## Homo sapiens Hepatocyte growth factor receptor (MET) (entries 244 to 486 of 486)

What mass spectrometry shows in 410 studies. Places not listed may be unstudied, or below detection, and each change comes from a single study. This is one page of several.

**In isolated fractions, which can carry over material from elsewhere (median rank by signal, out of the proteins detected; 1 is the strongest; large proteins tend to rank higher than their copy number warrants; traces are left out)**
* lung cancer cell lines, culture medium | rank 130 of 4100 (1 study)
* HaCaT cells, cell surface | rank 71 of 1100 (1 study)
* LS1034 cells, culture medium | rank 170 of 5700 (1 study)
* HCC4006 cells, culture medium | rank 68 of 850 (1 study)
* HT-29 cells, extracellular vesicles | rank 110 of 2300 (1 study)
* HBEC34-KT cells, culture medium | rank 92 of 1400 (1 study)
* HCT116 cells, culture medium | rank 130 of 2400 (2 studies, 100 to 150)
* keratinocytes, culture medium | rank 110 of 1400 (2 studies, 97 to 120)
* MHCC97L cells, culture medium | rank 97 of 1100 (1 study)
* pancreatic cancer cell lines, culture medium | rank 160 of 2900 (2 studies, 140 to 180)
* RKO cells, culture medium | rank 140 of 2200 (1 study)
* KM12L4a cells, culture medium | rank 170 of 2700 (1 study)
* fibroblasts, culture medium | rank 120 of 1300 (1 study)
* BxPC-3 cells, culture medium | rank 170 of 2600 (1 study)
* cancer-associated fibroblasts, culture medium | rank 230 of 4100 (1 study)
* H3255 cells, culture medium | rank 110 of 840 (1 study)
* COLO 205 cells, extracellular vesicles | rank 180 of 2100 (1 study)
* H1975 cells, culture medium | rank 120 of 920 (2 studies, 18 to 220)
* HIPEC cells, extracellular vesicles | rank 200 of 2200 (1 study)
* A431 cells, culture medium | rank 150 of 1100 (1 study)
* retinal pigment epithelium, mitochondria-enriched fraction | rank 280 of 4100 (1 study)
* NCI-H2081 cells, culture medium | rank 170 of 1400 (1 study)
* SW1573 cells, culture medium | rank 150 of 970 (1 study)
* MDA-MB-468 cells, culture medium | rank 240 of 2400 (1 study)
* kidney organoids, cell surface | rank 91 of 350 (1 study)
* A549 cells, early endosomes (Homo sapiens with Influenza A virus) | rank 440 of 7400 (1 study)
* MDA-MB-231 cells, culture medium | rank 280 of 2700 (3 studies, 150 to 320)
* A549 cells, culture medium | rank 290 of 2900 (2 studies, 140 to 440)
* HIPEC cells, extracellular vesicles (Homo sapiens with Human betaherpesvirus 5) | rank 260 of 2300 (1 study)
* RPE-1 cells, culture medium | rank 120 of 410 (1 study)
* LoVo cells, culture medium | rank 280 of 2100 (1 study)
* bronchial epithelial cells, mucus | rank 380 of 4000 (1 study)
* H2228 cells, culture medium | rank 220 of 1300 (1 study)
* BJAB cells, cell surface | rank 200 of 940 (1 study)
* nasal epithelial cells, mucus | rank 410 of 4000 (1 study)
* fibroblasts, organelles | rank 540 of 6700 (1 study)
* OVCAR-8 cells, cell surface | rank 240 of 1300 (1 study)
* pancreatic ductal adenocarcinoma cells, secretome | rank 370 of 3100 (1 study)
* glioblastoma cells, mitochondria-associated membranes | rank 590 of 7500 (1 study)
* blood plasma, depleted of abundant proteins | rank 280 of 1400 (3 studies, 230 to 350)
* A549 cells, late endosomes (Homo sapiens with Influenza A virus) | rank 640 of 7200 (1 study)
* amniotic fluid, extracellular vesicles | rank 480 of 4100 (2 studies, 440 to 520)
* PANC-1 cells, culture medium | rank 350 of 2000 (2 studies, 140 to 570)
* LoVo cells, extracellular vesicles | rank 350 of 2000 (1 study)
* DiFi cells, extracellular nanoparticles | rank 290 of 1300 (1 study)
* pancreatic stellate cells, cell surface | rank 340 of 1800 (1 study)
* fibroblasts, organelles (Homo sapiens with Murine respirovirus) | rank 680 of 6700 (1 study)
* blood serum, depleted of abundant proteins | rank 270 of 1100 (1 study)
* glioblastoma cells, culture medium | rank 410 of 2400 (1 study)
* MIA PaCa-2 cells, cell surface | rank 310 of 1300 (1 study)
* T128 cells, cell surface | rank 450 of 2800 (1 study)
* PC-3 cells, extracellular vesicles | rank 530 of 3600 (1 study)
* metastatic melanoma tissue, extracellular vesicles | rank 700 of 6000 (1 study)
* WI-26 fibroblasts, culture medium | rank 400 of 2000 (1 study)
* MIA PaCa-2 cells, culture medium | rank 310 of 1100 (1 study)
* PC-3 cells, membranes | rank 630 of 4600 (1 study)
* HaCaT cells, culture medium | rank 310 of 1100 (1 study)
* HEK293T cells, extracellular vesicles | rank 500 of 2500 (1 study)
* ARPE-19 cells, early endosomes | rank 500 of 2600 (1 study)
* HCT116 cells, extracellular vesicles | rank 430 of 1800 (1 study)
* Caco-2 cells, culture medium | rank 490 of 2200 (1 study)
* fibroblasts, nucleus | rank 920 of 6600 (1 study)
* plasma cells, cell surface | rank 700 of 3500 (1 study)
* brain microvascular endothelial cells, culture medium | rank 490 of 1700 (1 study)
* ARPE-19 cells, extracellular vesicles | rank 510 of 1700 (1 study)
* fibroblasts, nucleus (Homo sapiens with Murine respirovirus) | rank 1100 of 6600 (1 study)
* HEK293T cells, lysosomes | rank 710 of 2600 (1 study)
* SHEP21N cells, membranes | rank 790 of 3200 (1 study)
* HUVEC, culture medium | rank 870 of 3100 (1 study)
* HCT116 cells, membranes | rank 980 of 3800 (1 study)

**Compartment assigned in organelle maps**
* plasma membrane | U2OS cells, HEK293 cells, CFBE41o- cells, A549 cells

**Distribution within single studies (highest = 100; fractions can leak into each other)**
* kidney cancer cell lines 100, pancreas cancer cell lines 62, upper aerodigestive tract cancer cell lines 59, endometrium cancer cell lines 49, down to autonomic ganglia cancer cell lines 8
* HCC1954 cells 100, BT-549 cells 92, HCC1937 cells 51, HCC70 cells 35, down to LCC2 cells 15
* BT-20 cells 100, HCC1143 cells 64, HCC38 cells 53, CAL-51 cells 43, down to MCF7 cells 18
* MDA-MB-231 cells 100, BT-549 cells 94, HCC1937 cells 49, MDA-MB-468 cells 43, down to HCC1599 cells 29
* HT-29 cells 100, RKO cells 28, induced pluripotent stem cells 27
* foreskin fibroblasts 100, embryonic stem cells 51, embryoid bodies 47
* A-498 cells 100, Caki-2 cells 48, Caki-1 cells 28, ACHN cells 24
* SH-4 cells 100, SK-MEL-1 cells 97, SK-MEL-3 cells 45, G-361 cells 40, down to RPMI-7951 cells 22
* SU.86.86 cells 100, KYSE-270 cells 51, TT cells 4, COR-L24 cells 3
* Caco-2 cells membranes 100, PNT2 cells membranes 58
* MKN cells 100, NUGC cells 32
* CAL-33 cells 100, SK-N-AS cells 15, HEK293T cells 11, Jurkat cells 5
* RPE1 cells 100, HCT116 cells 55, U2OS cells 23, HEK293T cells 10
* Panc 10.05 cells 100, HPAC cells 96, AsPC-1 cells 86, SW1990 cells 37, down to PANC-1 cells 12
* GAMG cells 100, A549 cells 47, MCF7 cells 3, RKO cells 3, down to LNCaP cells 1
* PH5CM-LTb1 cells 100, PH5CH-LTm cells 72, PH5CH cells 65, HLF cells 58, down to Huh-6 cells 3
* NCI-H1975 cells culture medium 100, NCI-H1437 cells culture medium 35, NCI-H23 cells culture medium 6
* GIN31 cells 100, GIN8 cells 35, GIN28 cells 33
* GIN31 cells membranes 100, GIN28 cells membranes 29, GIN8 cells membranes 24, astrocytes membranes 22
* JHOC-5 cells 100, IGROV1 cells 64, SK-OV-3 cells 26, CaOV3 cells 23, down to ES-2 cells 17
* fractions of HEK293T cells: REEP5-positive ER membrane vesicles 100, microsomes 35, whole 19
* fractions of HEK293T cells: SEC61b-positive ER membrane vesicles 100, microsomes 45, whole 28
* fractions of MDA-MB-231 cells: motile vesicles 100, small extracellular vesicles 82, blebbisomes 82, large extracellular vesicles 47

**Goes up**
* TYW2 knockout vs wild type — human A375 melanoma cells — 2.9× (n=6)
* interferon gamma vs untreated — human blood outgrowth endothelial cells grown in culture — 2.6× (n=3)
* serum vs plasma — blood serum from human donors vs blood plasma from human donors — 3.5× (n=72)
* CHIR99021 vs untreated — concentrated conditioned medium of human bone marrow-derived multipotent stromal cells cultured in serum-free medium — 1.6× (n=4)
* CHIR99021 plus IFN-gamma vs untreated — concentrated conditioned medium of human bone marrow-derived multipotent stromal cells cultured in serum-free medium — 1.6× (n=4)
* interferon gamma vs untreated — cultured human brain endothelial cells — 1.9× (n=3)
* FBL knockdown vs scrambled control, 96 h — cultured human cells — 1.4× (n=3)
* chloroquine vs untreated — human Hap1 cells — 1.8× (n=2)
* BRG1 knockout after 8 months vs early time point — human HCT116 colorectal cancer cells — 1.7× (n=2)
* LYSET knockout vs wild type — lysosomes purified from human HEK293T cells — 2.4× (n=3)
* HCMV infection (48 h) vs mock, in wild-type cells — human HFF-1 foreskin fibroblasts — 2.1× (n=4)
* HCMV infection (48 h) vs mock, in ZAP knockout cells — human HFF-1 foreskin fibroblasts — 1.8× (n=4)
* HCMV infection (72 h) vs mock, in ZAP knockout cells — human HFF-1 foreskin fibroblasts — quantified only in KO HCMV 72h (n=4)
* MG132 (from 2 h after infection) vs no MG132, in vaccinia virus infection at 12 h — human HFFF-TERT fibroblasts — 1.4× (n=3)
* NCGC-6782 (1 µM, 24 h) vs DMSO — human HT-1080 cells — 1.7× (n=4)
* 50 µM mitragynine (24 h) vs DMSO vehicle — human HT-29 colorectal adenocarcinoma cells — 2.3× (n=5)
* ADAM15 siRNA knockdown vs non-targeting control siRNA — serum-free conditioned medium of human HTB94 chondrosarcoma cells — 3× (n=3)
* SARS-CoV infection (24 h) vs mock — human Huh7 hepatoma cells — 1.3× (n=3)
* day 17 of differentiation vs day 0 — human induced pluripotent stem cells differentiated into keratinocytes in culture — 5.9× (n=5)
* day 21 of neuronal differentiation vs undifferentiated iPSCs — human KOLF2.1J iPSCs differentiated into neurons in culture — 4× (n=5)
* day 28 of neuronal differentiation vs undifferentiated iPSCs — human KOLF2.1J iPSCs differentiated into neurons in culture — 4.5× (n=5)
* day 13 of differentiation vs day 0 iPSCs — human Ff-I01 iPSCs differentiated into hepatocyte-like cells in 2D culture — 5.5× (n=3)
* day 17 of differentiation vs day 0 iPSCs — human Ff-I01 iPSCs differentiated into hepatocyte-like cells in 2D culture — 12× (n=2)
* day 21 of differentiation vs day 0 iPSCs — human Ff-I01 iPSCs differentiated into hepatocyte-like cells in 2D culture — 7.3× (n=3)
* erdafitinib-resistant vs parental — human JMSU1 bladder cancer cells — 4.1× (n=3)
* hepatocellular carcinoma tumor vs adjacent non-tumor tissue — liver tissue from patients with hepatocellular carcinoma — 1.9× (n=124)
* hepatocellular carcinoma vs intrahepatic cholangiocarcinoma on normal liver — fresh-frozen tumour tissue from patients with liver or bile duct cancers — 2.2× (n=6)
* CL1-5 cell line vs CL1-0 cell line — membrane proteins from human lung adenocarcinoma cell lines — quantified only in CL1-5 (n=3)
* co-culture with neural progenitor cells vs spheroids alone — human MCF-7 breast cancer cells FACS-sorted from 3D spheroids — 1.6× (n=4)
* radioresistant vs parental (radiosensitive) — human MDA-MB-231 triple-negative breast cancer cells — 1.7× (n=3)
* EZH2 inhibitor vs DMSO — human OCI-Ly8 diffuse large B cell lymphoma cells — 2.5× (n=4)
* signet ring carcinoma cells vs non-cancerous epithelial cells — laser-microdissected cells from formalin-fixed prostate tissue of a patient with signet ring cell carcinoma — quantified only in signet ring cells (n=3)
* miR-143 mimic vs scrambled control miRNA — primary human retinal endothelial cells — 2× (n=4)
* MZ1-resistant vs parental — human SUM159 breast cancer cells — 1.7× (n=4)
* SW620 vs SW480 cells — human SW620 colorectal adenocarcinoma cells vs human SW480 colorectal adenocarcinoma cells — 2.2× (n=3)
* chloroquine vs untreated — small extracellular vesicles from human triple-negative breast cancer cells — 1.3× (n=3)
* temozolomide for 21 days vs untreated — human U251 glioblastoma cells under continuous temozolomide treatment — 1.8× (n=5)

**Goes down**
* 6 Gy irradiation (48 h) vs untreated, in PBRM1 knockout cells — human 1BR3-hTERT immortalized fibroblasts — 1.5× (n=2)
* 22Rv1 prostate cancer cells vs benign RWPE-1 cells, both in MEM — human 22Rv1 prostate cancer cells vs human RWPE-1 benign prostate epithelial cells — quantified only in RWPE-1 MEM (n=3)
* actinomycin D + nutlin-3a vs untreated — human A549 lung carcinoma cells (lysate) — 1.7× (n=3)
* PR8 wild-type influenza A virus infection vs mock — human A549 cells — 4.1× (n=6)
* PR8 virus with NS1 F103/M106 infection vs mock — human A549 cells — 3.8× (n=6)
* A. baumannii outer membrane vesicles (100 μg/ml, 3 h) vs PBS — human A549 lung epithelial cells — 1.4× (n=5)
* dexamethasone (1 µM, 48 h) vs untreated — human A549 lung adenocarcinoma cells — 1.9× (n=4)
* tubercidin vs DMSO, SARS-CoV infected — human A549-ACE2 cells — 1.6× (n=4)
* tubercidin vs DMSO, SARS-CoV-2 infected — human A549-ACE2 cells — 1.6× (n=4)
* SARS-CoV-2 infection (24 h) vs uninfected — human A549-ACE2 cells — 1.5× (n=2)
* term vs second trimester gestation — extracellular vesicles isolated from human amniotic fluid — 1.6× (n=6)
* SARS-CoV-2 infection (24 h) vs mock — human Calu-3 cells — 1.9× (n=3)
* IFNα2a vs untreated — cell surface-enriched proteins from primary human CD14+ monocytes cultured overnight — 2.1× (n=5)
* covalent PIN1 inhibitor CL41 vs DMSO — cultured human cells — 1.4× (n=2)
* embryoid bodies vs iPSCs — embryoid bodies differentiated from human hi12 iPSCs vs human hi12 induced pluripotent stem cells — 4× (n=3)
* gefitinib-resistant HCC827/GR vs parental HCC827 — human HCC827 lung adenocarcinoma cells — 2.7× (n=3)
* CSC-enriched spheroids in serum-free 3D culture vs adherent parental cells in serum-containing medium — human HCT116 colorectal cancer cells — 1.6× (n=3)
* ATP5MG-tFT expression vs no fusion protein — human HEK293 Flp-In T-REx cells — quantified only in no fusion (n=4)
* miR-34a vs negative control siRNA — human HEK293T cells — 1.6× (n=5)
* abasic-modified miR-34a vs negative control siRNA — human HEK293T cells — 1.7× (n=5)
* vaccinia virus infection (18 h) vs mock — human HFFF-TERT fibroblasts, cell-surface glycoprotein enrichment — 1.5× (n=2)
* MVA infection (12 h) vs mock-infected — human HFFF-TERT telomerase-immortalised foreskin fibroblasts — 1.4× (n=2)
* MVA infection (18 h) vs mock-infected — human HFFF-TERT telomerase-immortalised foreskin fibroblasts — 1.8× (n=2)
* MVA infection with cytosine arabinoside (18 h) vs mock-infected — human HFFF-TERT telomerase-immortalised foreskin fibroblasts — 1.6× (n=2)
* HCMV lacking UL148 and UL148D vs wild-type HCMV — cell surface of human HF-TERT fibroblasts infected with HCMV for 72 h — 2× (n=2)
* PSTK knockout vs wild type, both treated with BSO — human HT-1080 cells — quantified only in wild type + BSO (n=5)
* ionizing radiation-induced senescence vs proliferating cells — human hTERT RPE-1 retinal pigment epithelial cells — 1.9× (n=4)
* MERS-CoV infection (24 h) vs mock — human Huh7 hepatoma cells — 1.8× (n=3)
* Zika virus infection vs mock, in empty-vector control cells — human Huh7.5 hepatoma cells transduced with lentivirus — 7.3× (n=4)
* dengue virus 2 infection vs mock, in empty-vector control cells — human Huh7.5 hepatoma cells transduced with lentivirus — 6.2× (n=5)
* replicative senescent vs proliferative — NP-40-insoluble fraction of human IMR90 lung fibroblasts — 2.1× (n=4)
* replicative senescent vs proliferative, both ATP-supplemented — NP-40-insoluble fraction of human IMR90 lung fibroblasts — 2.3× (n=4)
* replicative senescent vs proliferative — NP-40-soluble fraction of human IMR90 lung fibroblasts — 1.9× (n=4)
* replicative senescent vs proliferative — total lysate of human IMR90 lung fibroblasts — 2× (n=4)
* Inflachromene (5 days) vs untreated — proliferative early-passage human IMR90 lung fibroblasts — 3.2× (n=3)
* DMAG-17 (3 days) vs untreated — proliferative early-passage human IMR90 lung fibroblasts — 3.1× (n=3)
* serum starvation (0.01% FBS, 1 day) vs complete medium — proliferative early-passage human IMR90 lung fibroblasts — 2.9× (n=3)
* induced hepatocytes vs iPSCs, both control — induced hepatocytes differentiated from human iPSCs in culture vs human induced pluripotent stem cells — quantified only in iPSC control (n=5)
* day 3 of neuronal differentiation vs undifferentiated iPSCs — human KOLF2.1J iPSCs differentiated into neurons in culture — quantified only in day 0 (n=5)
* apical-out suspension culture vs Matrigel culture, both in differentiation medium for 6 days — human jejunal enteroids derived from adult stem cells — 5.5× (n=4)
* differentiation day 1 (24 h) vs proliferating myoblasts (day -1) — immortalized human KM155C25 skeletal muscle satellite cells — 1.3× (n=3)
* differentiation day 2 (48 h) vs proliferating myoblasts (day -1) — immortalized human KM155C25 skeletal muscle satellite cells — 1.7× (n=3)
* differentiation day 3 (72 h) vs proliferating myoblasts (day -1) — immortalized human KM155C25 skeletal muscle satellite cells — 1.8× (n=3)
* differentiation day 4 (96 h) vs proliferating myoblasts (day -1) — immortalized human KM155C25 skeletal muscle satellite cells — 1.9× (n=3)
* LNCaP prostate cancer cells vs benign RWPE-1 cells, both in MEM — human LNCaP prostate cancer cells vs human RWPE-1 benign prostate epithelial cells — quantified only in RWPE-1 MEM (n=3)
* squamous cell carcinoma vs adenocarcinoma — early-stage non-small cell lung cancer tumours — 1.4× (n=32)
* large cell neuroendocrine carcinoma vs adenocarcinoma — early-stage non-small cell lung cancer tumours — 1.7× (n=10)
* 25% cell-free amniotic fluid vs none, both with TGFb — human LX2 hepatic stellate cells — 1.5× (n=3)
* TGF-β1 (10 days) vs untreated — human MCF10A cells — 1.3× (n=2)
* CD44 siRNA knockdown vs control — human MDA-MB-231 breast cancer cells — 1.3× (n=3)
* palbociclib (7 days) vs DMSO — serum-free culture medium of human MDA-MB-231 breast cancer cells — 1.3× (n=3)
* Melbourne Medium vs conventional DMEM, both in 2D culture — human MDA-MB-231 breast cancer cells — 1.7× (n=4)
* compound T (48 h) vs DMSO — human PC3 cells — 2.8× (n=3)
* diclofenac (6 h) vs untreated — primary human hepatocytes in culture — 1.8× (n=3)
* palbociclib alone (enlarged) vs palbociclib plus Torin1 for 6 days — human RPE1 cells arrested in G1 with palbociclib — 1.4× (n=3)
* KSFM vs MEM culture medium in RWPE-1 cells — human RWPE-1 benign prostate epithelial cells — 1.7× (n=3)
* 10 µM L41 (72 h) vs untreated — human U251 glioblastoma cells — 1.9× (n=3)

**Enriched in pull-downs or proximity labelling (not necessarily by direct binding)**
* HA-calnexin pull-down vs HA tag alone, mock-infected — anti-HA pull-downs from human A549 cells constitutively expressing HA-tagged proteins — 500× (n=4)
* HA-SARS-CoV-2 ORF3 pull-down vs control pull-down — anti-HA pull-downs from human A549 cells expressing HA-tagged viral proteins — 6.5× (n=4)
* anti-PD-L1 proximity biotinylation pull-down vs IgG1 isotype control — streptavidin pull-downs of surface proximity-biotinylated proteins from human BLM melanoma cells — 4× (n=3)
* Kir2.1 wild-type BioID vs transmembrane control BioID — BirA*-FLAG bait BioID streptavidin pull-downs from human Flp-In T-REx 293 cells — quantified only in Kir2.1 WT (n=3)
* LYN-miniTurbo pull-down vs GFP-miniTurbo, both DMSO — streptavidin pull-downs of miniTurbo proximity labelling in human Flp-In T-REx 293 cells — 9.5× (n=3)
* biotinylated glycoproteins vs non-biotinylated background, parental cells — culture medium of human 293T cells — 9.1× (n=4)
* biotinylated glycoproteins vs non-biotinylated background, TECPR2 mutant cells — culture medium of human 293T cells — 20× (n=4)
* biotinylated glycoproteins vs non-biotinylated background, parental cells — cell surface of human 293T cells — 330× (n=4)
* biotinylated glycoproteins vs non-biotinylated background, TECPR2 mutant cells — cell surface of human 293T cells — 160× (n=4)
* Flag-UBL3 pull-down vs Flag empty vector — anti-FLAG pull-downs from human MDA-MB-231 cells — 12× (n=3)
* Flag-UBL3 pull-down vs Flag-UBL3 C113/114A mutant pull-down — anti-FLAG pull-downs from human MDA-MB-231 cells — quantified only in Flag-UBL3 (n=3)
* basolateral biotinylated pull-down vs non-biotinylated background — NeutrAvidin pull-downs from polarized human T84 cell monolayers on transwell inserts — 18× (n=4)

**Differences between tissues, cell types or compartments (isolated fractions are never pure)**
* extracellular vesicles vs neat plasma — Homo sapiens blood plasma — 3.7× lower (n=2, technical repeats)
* CAF secretome vs colorectal cancer cell secretome — Homo sapiens culture medium — 1.4× lower (n=9)
* supermeres vs extracellular vesicle pellet, 2D culture — conditioned medium of human DiFi colorectal cancer cells — 2.4× higher (n=3)
* supermeres vs extracellular vesicle pellet, 3D culture — conditioned medium of human DiFi colorectal cancer cells — 3× higher (n=3)
* non-vesicular fraction vs small EVs — conditioned medium of human DiFi colorectal cancer cells grown in a 3D hollow-fiber bioreactor — quantified only in Small EVs (n=4)
* foreskin fibroblasts vs H9 embryonic stem cells — Homo sapiens — 1.9× higher (n=3)
* foreskin fibroblasts vs HS980 embryonic stem cells — Homo sapiens — 1.6× higher (n=3)
* HCT116 vs HCT15 cells, both with BSA vehicle — Homo sapiens — 1.9× higher (n=6)
* microsomes vs cell lysate — human HEK293T cells expressing cleavable epitope-tagged SEC61b — 1.6× higher (n=3)
* HepG2 cells vs PH5CH hepatocytes — Homo sapiens — 2.8× lower (n=3)
* HT-29 cells vs iPSCs — Homo sapiens — 3.7× higher (n=3)
* large extracellular vesicles vs cell lysate — human SW480 colorectal cancer cells — quantified only in SW480 lEV (n=3)
* small extracellular vesicles vs cell lysate — human SW620 colorectal cancer cells — quantified only in SW620 sEV (n=3)
* large extracellular vesicles vs cell lysate — human SW620 colorectal cancer cells — quantified only in SW620 lEV (n=3)

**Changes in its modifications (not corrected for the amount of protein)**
* K1190 ubiquitylation (diGly remnant) (P08581): GCN2 knockout vs AAVS1 control, both treated with azacytidine (4 h) — human HAP1 cells — 3.5× lower (n=3)
* S1000 phosphorylation (P08581): 10 µM L41 (72 h) vs untreated — human U251 glioblastoma cells — 3.7× lower (n=4)
* S691 phosphorylation (P08581): cisplatin for 24 h vs untreated, V5-CT45 cells — human OVCAR5 ovarian cancer cells — quantified only in CT45 untreated (n=4)
* S966 phosphorylation (P08581): RICTOR shRNA vs scrambled shRNA, both not irradiated — human ACHN kidney cancer cells with RICTOR shRNA vs human ACHN kidney cancer cells with scrambled shRNA — 1.9× higher (n=4)
* S966 phosphorylation (P08581): cisplatin for 24 h vs untreated, V5 control cells — human OVCAR5 ovarian cancer cells — 2× lower (n=4)
* S966 phosphorylation (P08581): cisplatin for 24 h vs untreated, V5-CT45 cells — human OVCAR5 ovarian cancer cells — 4.2× lower (n=4)
* S966 phosphorylation (P08581): vvDD-IL2 vaccinia virus infection vs mock — human PANC-1 pancreatic carcinoma cells — 1.4× lower (n=4)
* S966 phosphorylation (P08581): DYRK1A(WT)-SFB overexpression vs parental — human RPE-1 retinal pigment epithelial cells — 1.5× higher (n=4)
* S966 phosphorylation (P08581): kinase-dead DYRK1A(K188R)-SFB vs wild-type DYRK1A-SFB overexpression — human RPE-1 retinal pigment epithelial cells — 1.7× lower (n=4)
* S988 phosphorylation (P08581): RICTOR shRNA vs scrambled shRNA, both after ionizing irradiation — human ACHN kidney cancer cells with RICTOR shRNA vs human ACHN kidney cancer cells with scrambled shRNA — 5.2× higher (n=4)
* S988 phosphorylation (P08581): erdafitinib-resistant vs parental — human JMSU1 bladder cancer cells — 12× higher (n=3)
* S988 phosphorylation (P08581): DYRK1A(WT)-SFB overexpression vs parental — human RPE-1 retinal pigment epithelial cells — 1.9× higher (n=4)
* S988 phosphorylation (P08581): kinase-dead DYRK1A(K188R)-SFB vs wild-type DYRK1A-SFB overexpression — human RPE-1 retinal pigment epithelial cells — 1.7× lower (n=4)
* S990 phosphorylation (P08581): 10% serum (10 min) vs untreated — human DLD-1 cells — 1.5× higher (n=4)
* S990 phosphorylation (P08581): DYRK1A(WT)-SFB overexpression vs parental — human RPE-1 retinal pigment epithelial cells — 1.9× higher (n=4)
* S990 phosphorylation (P08581): kinase-dead DYRK1A(K188R)-SFB vs wild-type DYRK1A-SFB overexpression — human RPE-1 retinal pigment epithelial cells — 2.2× lower (n=4)
* S990 phosphorylation (P08581): 10 µM L41 (72 h) vs untreated — human U251 glioblastoma cells — 7.6× lower (n=4)
* S997 phosphorylation (P08581): RICTOR shRNA vs scrambled shRNA, both after ionizing irradiation — human ACHN kidney cancer cells with RICTOR shRNA vs human ACHN kidney cancer cells with scrambled shRNA — 4.4× lower (n=4)
* S997 phosphorylation (P08581): 10 µM L41 (72 h) vs untreated — human U251 glioblastoma cells — 3.5× lower (n=4)
* T977 phosphorylation (P08581): 10% serum (10 min) vs untreated — human DLD-1 cells — 2.7× lower (n=4)
* T992 phosphorylation (P08581): okadaic acid vs untreated — human retinal pigment epithelial cells — 1.3× lower (n=3)
* Y1003 phosphorylation (P08581): 10% serum (10 min) vs untreated — human DLD-1 cells — 1.5× lower (n=4)
* Y1003 phosphorylation (P08581): regorafenib, selumetinib, vemurafenib and GDC-0994 combination vs vehicle — human SW620 colorectal carcinoma cells — 2.8× higher (n=2)
* Y1234 phosphorylation (P08581): 10% serum (10 min) vs untreated — human HaCaT cells — 5.5× lower (n=4)
* Y1234 phosphorylation (P08581): erdafitinib-resistant vs parental — human JMSU1 bladder cancer cells — 27× higher (n=3)
* Y1234 phosphorylation (P08581): PTPRK knockout vs wild type — human MCF10A cells, confluent, 24 h after medium change — 1.7× lower (n=3)
* Y1234 phosphorylation (P08581): MRTX1257 (72 h) vs DMSO — human SW837 colorectal cancer cells — 2.5× lower (n=4)
* Y1234 phosphotyrosine (P08581): ETC-159 (56 h) vs vehicle — orthotopic xenograft tumours of human HPAF-II pancreatic cancer cells in NSG mice — 1.8× higher (n=5)
* Y1235 phosphorylation (P08581): regorafenib, selumetinib, vemurafenib and GDC-0994 combination vs vehicle — human SW620 colorectal carcinoma cells — 2.8× higher (n=2)